## Homo sapiens IGLV7-46 (Immunoglobulin lambda variable 7-46)

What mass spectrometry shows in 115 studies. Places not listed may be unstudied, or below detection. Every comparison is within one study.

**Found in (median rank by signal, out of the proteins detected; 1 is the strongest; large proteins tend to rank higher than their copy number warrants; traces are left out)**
- follicular fluid	no. 110 of 980 (1 study)
- seroma fluid	no. 82 of 210 (1 study)
- blood plasma	no. 130 of 370 (33 studies, middle half 88 to 190)
- blood serum	no. 140 of 400 (16 studies, middle half 110 to 230)
- cerebrospinal fluid	no. 220 of 1000 (13 studies, middle half 170 to 390)
- aqueous humor	no. 190 of 740 (4 studies, 88 to 270)
- feces	no. 180 of 610 (1 study)
- saliva	no. 210 of 750 (6 studies, 82 to 490)
- blood plasma (Homo sapiens with Severe acute respiratory syndrome coronavirus 2)	no. 160 of 290 (1 study)
- nasal secretions	no. 350 of 1400 (1 study)
- stool	no. 190 of 370 (1 study)
- feces (microbial community with Homo sapiens)	no. 400 of 1600 (1 study)
- tear fluid	no. 550 of 3000 (5 studies, 83 to 2200)
- gingival crevicular fluid	no. 300 of 880 (1 study)
- thoracic aorta	no. 940 of 6800 (1 study)
- ocular surface	no. 500 of 1600 (1 study)
- urine	no. 610 of 2100 (4 studies, 320 to 700)
- ovarian tumor	no. 1300 of 8900 (1 study)
- wound fluid	no. 430 of 750 (1 study)
- uterine fluid	no. 780 of 2400 (1 study)
- tumor interstitial fluid	no. 790 of 2200 (1 study)
- aortic valve	no. 1200 of 3800 (1 study)
- breast	no. 1600 of 5900 (1 study)
- liver metastasis	no. 1900 of 7000 (1 study)
- head and neck squamous cell carcinoma tumor	no. 2200 of 9200 (1 study)
- thrombus	no. 1300 of 2300 (1 study)
- melanoma	no. 2100 of 6100 (2 studies, 1200 to 3000)
- skin	no. 1800 of 3400 (3 studies, 1700 to 1800)
- ovarian carcinoma	no. 2600 of 4400 (1 study)
- oral squamous cell carcinoma	no. 2700 of 4600 (1 study)
- myocardium	no. 3100 of 6000 (1 study)

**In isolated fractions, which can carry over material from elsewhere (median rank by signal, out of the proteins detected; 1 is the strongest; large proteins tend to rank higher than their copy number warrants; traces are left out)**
- blood plasma, depleted of abundant proteins	no. 210 of 1600 (3 studies, 170 to 400)
- cerebrospinal fluid, bead-enriched fraction	no. 220 of 1500 (1 study)
- blood plasma, extracellular vesicles	no. 170 of 810 (5 studies, 76 to 660)
- blood plasma, perchloric acid-soluble fraction	no. 160 of 660 (1 study)
- bone marrow, extracellular vesicles	no. 250 of 950 (1 study)
- urine, extracellular vesicles	no. 470 of 2800 (2 studies, 330 to 620)

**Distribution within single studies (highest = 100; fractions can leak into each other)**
- fractions of blood plasma: whole 100, extracellular vesicles 80

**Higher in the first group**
- 12 months of age vs 3 months of age [serum from infants in a mother-infant cohort]: 1.6x (n=22)
- recipients 4 weeks after transplantation vs donors before transplantation [urine of people in living kidney transplantation]: 2.8x (n=23)
- reconditioning with whole blood vs decellularized [tissue-engineered human veins]: 9.1x (n=15)

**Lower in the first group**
- primary colorectal carcinoma vs normal adjacent mucosa [colon tissue of patients with metastatic colorectal cancer]: 3.9x (n=4)
- large cell neuroendocrine carcinoma vs adenocarcinoma [early-stage non-small cell lung cancer tumours]: 1.5x (n=10)

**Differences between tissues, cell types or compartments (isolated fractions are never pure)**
- extracellular vesicles vs neat plasma [Homo sapiens blood plasma]: 3x higher (n=2, technical repeats)